Title: Macaca fascicularis PRKAR2B (Protein kinase cAMP-dependent type II regulatory subunit beta) [A0A2K5WX89]

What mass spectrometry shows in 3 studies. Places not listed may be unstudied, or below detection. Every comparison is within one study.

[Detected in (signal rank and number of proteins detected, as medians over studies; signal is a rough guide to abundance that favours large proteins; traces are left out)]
• cerebral cortex  rank 370 of 5300 (1 study)
• spinal cord  rank 780 of 5200 (1 study)
• liver  rank 2400 of 4300 (1 study)

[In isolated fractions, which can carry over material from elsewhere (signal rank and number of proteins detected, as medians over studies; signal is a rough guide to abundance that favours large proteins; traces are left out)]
• cerebral cortex, synaptosomes  rank 690 of 7900 (1 study)